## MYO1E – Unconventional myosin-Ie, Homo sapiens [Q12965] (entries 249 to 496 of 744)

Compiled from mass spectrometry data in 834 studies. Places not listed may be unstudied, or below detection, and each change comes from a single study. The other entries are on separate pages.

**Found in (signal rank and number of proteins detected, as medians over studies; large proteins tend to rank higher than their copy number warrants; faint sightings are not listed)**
- HGEK-16 gingival keratinocytes (Homo sapiens with Aggregatibacter actinomycetemcomitans): rank 1600 of 3300 (1 study)
- fibroblasts (Homo sapiens with Human betaherpesvirus 5): rank 2200 of 6900 (1 study)
- U251 cells: rank 2000 of 5400 (3 studies, 1500 to 3600)
- sonicate fluid: rank 1400 of 2700 (1 study)
- choroid plexus organoids: rank 2200 of 6300 (1 study)
- hCMEC/D3 cells: rank 2000 of 5500 (2 studies, 1300 to 2700)
- kidney endothelial cells: rank 2500 of 8500 (1 study)
- PSN1 cells: rank 2600 of 8900 (1 study)
- HGEK-16 gingival keratinocytes (Homo sapiens with Aggregatibacter aphrophilus): rank 1600 of 3300 (1 study)
- 786-O cells: rank 1200 of 1900 (2 studies, 950 to 1400)
- NCI-H292 cells: rank 2100 of 6000 (1 study)
- MD55A3 cells: rank 2400 of 7700 (1 study)
- JSQ-3 cells: rank 1600 of 3300 (1 study)
- MEL202 R625G-DEG cells: rank 2500 of 7900 (1 study)
- kidney tubulointerstitium: rank 2300 of 6800 (1 study)
- naive pluripotent stem cells: rank 1800 of 4300 (1 study)
- A2780 cells: rank 2400 of 7300 (1 study)
- urine: rank 1300 of 2300 (1 study)
- PEO1 cells: rank 2200 of 6300 (1 study)
- Huh7 cells (Homo sapiens with MERS coronavirus): rank 2300 of 6900 (1 study)
- PeTa cells: rank 1700 of 3700 (1 study)
- induced pluripotent stem cells: rank 2400 of 7300 (15 studies, middle half 1900 to 3200)
- NCH82 cells: rank 1400 of 2600 (1 study)
- LPS141 cells: rank 2300 of 6600 (1 study)
- colorectal tumor: rank 1800 of 4000 (5 studies, 1300 to 2400)
- lung microvascular endothelial cells: rank 1900 of 4600 (1 study)
- liver metastasis: rank 2400 of 7000 (1 study)
- SK-MEL-2 cells: rank 2300 of 6600 (1 study)
- Flp-In 293 cells: rank 2500 of 7700 (1 study)
- gastric cancer cell lines: rank 2500 of 7500 (1 study)
- oral squamous cell carcinoma: rank 1900 of 4600 (1 study)
- RT-112 cells: rank 1500 of 2600 (1 study)
- Capan-2 cells: rank 2000 of 4900 (1 study)
- T47D cells: rank 2100 of 5600 (5 studies, 920 to 3900)
- bone marrow stromal stem cells: rank 1700 of 3700 (1 study)
- HGEK-16 gingival keratinocytes (Homo sapiens with Aggregatibacter aphrophilus with Aggregatibacter actinomycetemcomitans): rank 1700 of 3300 (1 study)
- Caco-2 cells (Homo sapiens with Severe acute respiratory syndrome coronavirus 2): rank 2100 of 5100 (4 studies, 640 to 2200)
- urothelial tumoroids: rank 1800 of 3800 (1 study)
- aortic smooth muscle cells: rank 2100 of 5300 (1 study)
- SUM159PT cells: rank 2200 of 5600 (5 studies, 1100 to 3200)
- embryonic stem cells: rank 2500 of 7200 (5 studies, 670 to 4600)
- QH cells: rank 1700 of 3500 (1 study)
- HGEK-16 gingival keratinocytes: rank 1600 of 3100 (1 study)
- gingival fibroblasts (Homo sapiens with Human alphaherpesvirus 1): rank 2100 of 5200 (1 study)
- Huh7 cells: rank 2500 of 7400 (9 studies, middle half 1600 to 3700)
- articular chondrocytes: rank 2500 of 7200 (1 study)
- tumor pericytes: rank 2200 of 5600 (1 study)
- lung adenocarcinoma cells: rank 2500 of 7100 (2 studies, 2300 to 2700)
- colorectal adenoma: rank 2100 of 5200 (2 studies, 1700 to 2600)
- blood neutrophils: rank 2000 of 4400 (4 studies, 1100 to 2900)
- brain endothelial cells: rank 2700 of 8500 (1 study)
- placental villi: rank 1700 of 3200 (1 study)
- gingival crevicular fluid (Homo sapiens with microbial community): rank 1500 of 2500 (1 study)
- DU145 cells: rank 2300 of 6200 (2 studies, 1600 to 3100)
- peripheral blood mononuclear cells: rank 2300 of 5900 (3 studies, 1400 to 2500)
- IMR-90 cells: rank 2600 of 7500 (1 study)
- BT40 cells: rank 2000 of 4600 (1 study)
- RC-K8 cells: rank 2600 of 7800 (1 study)
- Caki-1 cells: rank 1400 of 2200 (1 study)
- pancreatic stroma: rank 1300 of 2000 (1 study)
- 2-cell embryo: rank 2400 of 6100 (1 study)
- umbilical vein endothelial cells: rank 2300 of 5900 (3 studies, 1600 to 3300)
- pancreatic stellate cells: rank 2000 of 4200 (1 study)
- BeWo b30 cells: rank 1900 of 4000 (1 study)
- pancreatic cancer cell lines: rank 1800 of 3500 (1 study)
- glioblastoma tumor: rank 1700 of 3100 (1 study)
- esophagus: rank 2100 of 4600 (4 studies, 760 to 2500)
- A431/CCKBR cells: rank 1800 of 3500 (1 study)
- cardiac endothelial cells: rank 2800 of 8400 (1 study)
- skeletal muscle fibers: rank 1500 of 2400 (1 study)
- MKL-1 cells (Homo sapiens with Merkel cell polyomavirus): rank 1900 of 3900 (1 study)
- pluripotent stem cells: rank 2300 of 5600 (1 study)
- primary hepatocytes: rank 2300 of 5400 (2 studies, 2000 to 2500)
- HMC3 cells: rank 2800 of 8100 (2 studies, 1300 to 4200)
- skin: rank 2000 of 4200 (6 studies, 720 to 2800)
- prostate cancer organoids: rank 2600 of 7100 (1 study)
- neuroepithelial stem cells: rank 1800 of 3200 (1 study)
- Flp-In T-REx 293 cells: rank 2800 of 8300 (1 study)
- thoracic aorta: rank 2600 of 6800 (1 study)
- liver endothelial cells: rank 2900 of 8400 (1 study)
- stem cell-derived cardiomyocyte aggregates: rank 2000 of 4000 (1 study)
- myotubes: rank 1900 of 3700 (2 studies, 1400 to 2400)
- jejunal mucosa: rank 2500 of 6400 (1 study)
- MFM223 and MDA-MB-231 cells: rank 2600 of 6900 (1 study)
- VL-17A cells: rank 2500 of 6100 (1 study)
- Caco-2 cells: rank 2300 of 5200 (5 studies, 1800 to 3000)
- JHOC-5 cells: rank 2600 of 6900 (2 studies, 1800 to 3500)
- trophoblast stem cells: rank 2300 of 5200 (2 studies, 720 to 3900)
- BT-474 cells: rank 2400 of 5600 (3 studies, 2100 to 3500)
- SW1990 cells: rank 2700 of 7000 (1 study)
- Panc-1 cells: rank 2600 of 6600 (5 studies, 1200 to 3200)
- nasal epithelium ALI culture: rank 2100 of 4300 (1 study)
- VCaP cells: rank 2700 of 7100 (1 study)
- Hep3B2.1-7 cells: rank 2600 of 6600 (1 study)
- infrarenal aorta: rank 1600 of 2300 (1 study)
- pericytes: rank 2600 of 6500 (1 study)
- iPSC-derived astrocytes: rank 2700 of 6900 (3 studies, 2400 to 3600)
- SK-HEP-1 cells: rank 1900 of 3600 (1 study)
- SGBS preadipocytes: rank 1700 of 2600 (1 study)
- brown adipocytes: rank 1800 of 3100 (1 study)
- bone marrow mesenchymal progenitor cells: rank 1900 of 3500 (1 study)
- pelvis: rank 2400 of 5400 (1 study)
- nasal epithelium ALI culture (Homo sapiens with Severe acute respiratory syndrome coronavirus 2): rank 2200 of 4300 (1 study)
- BJ fibroblasts: rank 1600 of 2500 (1 study)
- HT-29 cells: rank 3000 of 8300 (4 studies, 1400 to 3700)
- AGS cells: rank 2400 of 5300 (3 studies)
- cartilage chondrocytes: rank 1800 of 3100 (1 study)
- NCI-H1650 cells: rank 1900 of 3300 (1 study)
- HUVEC-CS cells: rank 2600 of 5900 (1 study)
- ES-2 cells: rank 2300 of 4800 (1 study)
- ileum: rank 2000 of 3500 (1 study)
- bile duct: rank 2300 of 4600 (1 study)
- MelJuSo cells: rank 2400 of 5000 (2 studies, 1800 to 2900)
- ovarian carcinoma: rank 2200 of 4400 (1 study)
- SK-BR-3 cells: rank 2500 of 5700 (2 studies, 2200 to 2900)
- hepatocytes: rank 2200 of 4300 (4 studies, 1800 to 2600)
- ChiPS4 cells: rank 2100 of 3900 (1 study)
- KGN cells: rank 2100 of 4100 (3 studies, 1400 to 2700)
- glioma stem cells: rank 2800 of 7000 (3 studies, 2200 to 4500)
- DLD-1 cells: rank 3200 of 8900 (3 studies, 2600 to 3800)
- hepatocyte spheroids: rank 2100 of 3700 (1 study)
- honeycomb cyst airway: rank 2000 of 3500 (1 study)
- iPS cells: rank 2100 of 3800 (4 studies, 2100 to 2400)
- cancer cell lines: rank 2900 of 6900 (2 studies, 920 to 4800)
- 143B cells: rank 2300 of 4500 (1 study)
- H1975 cells: rank 1900 of 3000 (1 study)
- pancreatic neuroendocrine neoplasm: rank 2900 of 7000 (1 study)
- myoblasts: rank 2000 of 3400 (1 study)
- ovarian tumor: rank 3000 of 7300 (3 studies, 2700 to 4600)
- A431 cells: rank 3100 of 7900 (3 studies, 1700 to 4000)
- breast: rank 2800 of 6600 (2 studies, 2300 to 3400)
- SQ20B cells: rank 2000 of 3200 (1 study)
- HepG2 cells: rank 3000 of 7400 (14 studies, middle half 2700 to 3700)
- jejunal enteroids: rank 2900 of 6700 (1 study)
- colon: rank 2300 of 4400 (5 studies, 1200 to 3000)
- midbrain organoids: rank 2800 of 6300 (1 study)
- granulosa cells: rank 2700 of 5700 (1 study)
- AC16 cells: rank 2900 of 6500 (2 studies, 2500 to 3200)
- trophectoderm-like cells: rank 3300 of 8600 (1 study)
- monocytes: rank 2100 of 3400 (2 studies, 1700 to 2500)
- HCC1937 cells: rank 2300 of 4100 (1 study)
- liver: rank 2500 of 4900 (13 studies, middle half 1800 to 3100)
- myoblasts (Homo sapiens with Zika virus): rank 2100 of 3300 (1 study)
- meninges: rank 2000 of 3100 (1 study)
- pericytes (Homo sapiens with Severe acute respiratory syndrome coronavirus 2): rank 2900 of 6500 (1 study)
- pancreatic cancer cells: rank 3000 of 7000 (2 studies, 2600 to 3400)
- EA.hy926 cells: rank 3200 of 7900 (2 studies, 2900 to 3500)
- pericytes (Homo sapiens with Human immunodeficiency virus 1 with Severe acute respiratory syndrome coronavirus 2): rank 2900 of 6500 (1 study)
- cerebral cortex: rank 2800 of 6100 (2 studies, 2600 to 3100)
- HFF-1 cells (Homo sapiens with Monkeypox virus): rank 2000 of 3000 (1 study)
- kidney: rank 2400 of 4200 (4 studies, 1300 to 2900)
- melanoma: rank 3100 of 7300 (3 studies, 2600 to 4300)
- OVCAR-3 cells: rank 3400 of 8700 (2 studies, 2800 to 4100)
- spleen: rank 2100 of 3200 (1 study)
- cytotrophoblast progenitor cells: rank 2000 of 2900 (1 study)
- patient-derived tumoroids: rank 3000 of 6600 (1 study)
- cardiac fibroblasts: rank 2100 of 3200 (2 studies, 1700 to 2500)
- urothelial tumor cells: rank 2300 of 3700 (1 study)
- H1299 cells: rank 3200 of 7300 (3 studies, 2200 to 4500)
- HAP1 cells: rank 3200 of 7200 (7 studies, 1800 to 4300)
- BLM cells: rank 3300 of 7700 (1 study)
- dental pulp stem cells: rank 2500 of 4400 (1 study)
- SW48 cells: rank 2200 of 3400 (1 study)
- astrocytes: rank 2600 of 4800 (2 studies, 2500 to 2700)
- chronic lymphocytic leukemia cells: rank 2400 of 3800 (3 studies, 1400 to 2600)
- differentiated neurons: rank 2200 of 3200 (1 study)
- colon cancer cells: rank 3000 of 6100 (1 study)
- astrocytes (Homo sapiens with Severe acute respiratory syndrome coronavirus 2): rank 2900 of 5600 (1 study)
- lung: rank 3300 of 7300 (4 studies, 2200 to 4300)
- Huh7 cells (Homo sapiens with SARS coronavirus): rank 3100 of 6500 (1 study)
- exocrine pancreas: rank 2900 of 5800 (2 studies, 2600 to 3300)
- stem cell-derived cerebral organoids: rank 2900 of 5600 (1 study)
- pancreatic duct-like organoids: rank 2800 of 5200 (2 studies, 2300 to 3200)
- blastocyst: rank 2900 of 5800 (1 study)
- MCF7 and T47D cells: rank 3300 of 7400 (1 study)
- MNT-1 cells: rank 2900 of 5800 (2 studies, 2400 to 3500)
- femoral artery: rank 2400 of 3600 (1 study)
- substantia nigra: rank 2800 of 5200 (1 study)
- coronary artery endothelial cells: rank 2700 of 4800 (2 studies, 2200 to 3300)
- temporal artery: rank 2600 of 4200 (1 study)
- T cells: rank 2800 of 5100 (3 studies, 2800 to 3000)
- DKFZ-BT40 cells: rank 3000 of 5600 (1 study)
- BxPC-3 cells: rank 2300 of 3400 (2 studies)
- GSC456 glioblastoma stem cells: rank 3300 of 7000 (1 study)
- MCF7 cells: rank 3400 of 7200 (13 studies, middle half 3100 to 4700)
- NB4 cells: rank 2500 of 3800 (1 study)
- craniopharyngioma: rank 2400 of 3600 (1 study)
- HepAD38 cells: rank 2700 of 4400 (1 study)
- HEK293 cells: rank 3400 of 7200 (24 studies, middle half 2600 to 4200)
- Huh7 xenograft tumor (Homo sapiens with Mus musculus): rank 2700 of 4400 (1 study)
- TT cells: rank 3600 of 8100 (1 study)
- 293T cells: rank 3500 of 7600 (1 study)
- 293T cells (Homo sapiens with Severe acute respiratory syndrome coronavirus 2): rank 3500 of 7600 (1 study)
- breast tumor: rank 3100 of 5800 (2 studies, 3000 to 3200)
- RKO cells: rank 3400 of 7000 (5 studies, 1800 to 4200)
- kidney cortex: rank 3200 of 6200 (1 study)
- C3A cells: rank 2400 of 3400 (1 study)
- skull: rank 2900 of 5100 (1 study)
- induced neurons: rank 3100 of 5900 (3 studies, 1600 to 4800)
- SW1463 cells: rank 3800 of 8600 (1 study)
- THP-1 cells (Homo sapiens with Semliki Forest virus): rank 2900 of 4900 (1 study)
- SW480 cells: rank 3500 of 7400 (6 studies, 1600 to 4700)
- H441 cells: rank 3600 of 7700 (2 studies, 3400 to 3800)
- brainstem: rank 2600 of 4000 (1 study)
- embryoid bodies: rank 3500 of 7200 (1 study)
- astrocytes (Homo sapiens with Human immunodeficiency virus 1 with Severe acute respiratory syndrome coronavirus 2): rank 3100 of 5600 (1 study)
- H9 embryonic stem cells: rank 2800 of 4600 (1 study)
- Ishikawa cells: rank 3400 of 6800 (1 study)
- Merkel cell carcinoma xenograft tumor (Homo sapiens with Mus musculus): rank 4300 of 11000 (1 study)
- pancreatic islets: rank 3200 of 5800 (2 studies, 2000 to 4400)
- N/TERT-1 keratinocytes: rank 3500 of 6900 (1 study)
- HEK293 Flp-In cells: rank 3900 of 8400 (1 study)
- skin tumor: rank 3400 of 6500 (1 study)
- HEK293T cells: rank 3500 of 7000 (22 studies, middle half 3200 to 3800)
- Huh7 cells (Homo sapiens with Severe acute respiratory syndrome coronavirus 2): rank 3700 of 7600 (1 study)
- lung tumor: rank 3400 of 6600 (3 studies, 1300 to 3500)
- pancreas: rank 3400 of 6300 (2 studies)
- occipital artery: rank 2800 of 4200 (1 study)
- CD34+ hematopoietic stem/progenitor cells: rank 3600 of 7000 (1 study)
- LS174T cells: rank 3300 of 6000 (1 study)
- left ventricle: rank 3600 of 6700 (2 studies, 3400 to 3800)
- heart left ventricle: rank 3200 of 5500 (1 study)
- 22Rv1 cells: rank 3300 of 5600 (4 studies, 1100 to 3700)
- DAOY cells: rank 3400 of 5900 (2 studies, 2600 to 4200)
- NCI-H660 cells: rank 4300 of 9500 (1 study)
- HSMM-C3 cells: rank 2900 of 4100 (1 study)
- HEK293T cells (Homo sapiens with Severe acute respiratory syndrome coronavirus 2): rank 3200 of 5200 (1 study)
- bone marrow plasma cells: rank 3500 of 5900 (1 study)
- kidney organoids: rank 2900 of 4200 (1 study)
- brain: rank 3600 of 6300 (1 study)
- prefrontal cortex: rank 4200 of 8500 (1 study)
- prostate cancer cells: rank 4200 of 8400 (2 studies, 3200 to 5100)
- cardiac organoids: rank 3700 of 6600 (1 study)
- T-REx-293 cells: rank 3900 of 7100 (2 studies, 2800 to 4900)
- MIA PaCa-2 cells: rank 3800 of 6800 (5 studies, 2500 to 4300)
- hippocampus: rank 3400 of 5300 (1 study)
- urinary bladder: rank 3100 of 4600 (1 study)
- peripheral blood leukemia cells: rank 3500 of 5600 (1 study)
- anterior lens capsule: rank 3500 of 5500 (1 study)
- IGROV1 cells: rank 3400 of 5200 (1 study)
- U2OS cells: rank 4100 of 7500 (8 studies, middle half 3200 to 4400)
- vertebra: rank 3600 of 5700 (1 study)
- mammary xenograft tumor (Homo sapiens with Mus musculus): rank 4200 of 8100 (1 study)
- SKM-1 cells: rank 3700 of 6000 (1 study)
- OV81.2 cells: rank 4000 of 7200 (1 study)
- NCI-H2030 cells: rank 3900 of 6500 (2 studies, 3000 to 4700)
- CA1 region of hippocampus: rank 3500 of 5300 (1 study)
- KURAMOCHI cells: rank 3400 of 5100 (1 study)